**CHLRE_12g503550v5 (2-C-methyl-D-erythritol 2,4-cyclodiphosphate synthase), Chlamydomonas reinhardtii**

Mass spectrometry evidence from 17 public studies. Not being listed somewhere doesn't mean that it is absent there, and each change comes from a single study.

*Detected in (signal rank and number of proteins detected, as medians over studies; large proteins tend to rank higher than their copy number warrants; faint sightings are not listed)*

  cultured cells | no. 920 of 2300 (15 studies, middle half 790 to 1000)

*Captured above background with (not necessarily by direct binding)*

  HA-tagged uS3 pull-down (chloramphenicol) vs wild-type untagged control pull-down, in anti-HA pull-downs from Chlamydomonas reinhardtii cells: quantified only in uS3 chloramphenicol (n=3)
  uL5c-HA pull-down vs untagged control, both after 15 min at 40 °C, in anti-HA pull-downs of plastid ribosomes (uL5c-HA) from Chlamydomonas reinhardtii CC-1690 cells vs anti-HA pull-downs from Chlamydomonas reinhardtii CC-1690 cells without HA-tagged protein: 7-fold (n=3)
  uL5c-HA pull-down vs untagged control, both after 180 min at 40 °C, in anti-HA pull-downs of plastid ribosomes (uL5c-HA) from Chlamydomonas reinhardtii CC-1690 cells vs anti-HA pull-downs from Chlamydomonas reinhardtii CC-1690 cells without HA-tagged protein: 50-fold (n=3)